Prodh2, Hydroxyproline dehydrogenase in Rattus norvegicus [Q2V057]

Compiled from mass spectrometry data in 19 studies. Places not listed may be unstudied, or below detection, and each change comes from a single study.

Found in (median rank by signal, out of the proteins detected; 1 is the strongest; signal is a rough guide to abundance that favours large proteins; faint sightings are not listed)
• kidney tubules — rank 450 of 5900 (1 study)
• primary hepatocytes — rank 370 of 2200 (1 study)
• glomerulus — rank 790 of 6200 (1 study)
• liver — rank 800 of 3300 (13 studies, middle half 610 to 1000)
• liver microtissues — rank 460 of 880 (1 study)
• kidney — rank 1100 of 4000 (6 studies, 960 to 2600)

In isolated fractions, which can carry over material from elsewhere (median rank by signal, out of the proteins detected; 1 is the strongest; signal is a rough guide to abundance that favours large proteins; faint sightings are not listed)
• liver, microsomes — rank 820 of 5400 (1 study)

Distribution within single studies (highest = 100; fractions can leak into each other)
• liver 100, kidney 56
• kidney 100

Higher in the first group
• liver of rats; ZSF1 obese HFpEF vs WKY control: 2.3-fold (n=5)

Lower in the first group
• liver of adult male Sprague-Dawley rats fed a standard diet; high-dose disulfiram vs control diet: 1.5-fold (n=8)

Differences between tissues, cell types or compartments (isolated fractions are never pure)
• Rattus norvegicus; brain vs liver: quantified only in liver (n=3)
• Rattus norvegicus; kidney vs lung: quantified only in kidney (n=8, technical repeats)
• Rattus norvegicus; tubules vs glomeruli, after ex vivo perifusion: 2.6-fold higher (n=3)
• Rattus norvegicus; lung vs kidney: quantified only in kidney (n=4)
• Rattus norvegicus; testis vs liver, both fresh frozen: quantified only in liver frozen (n=4)
• Rattus norvegicus; testis vs kidney: quantified only in kidney (n=4)
• Rattus norvegicus; testis vs liver: quantified only in liver (n=3)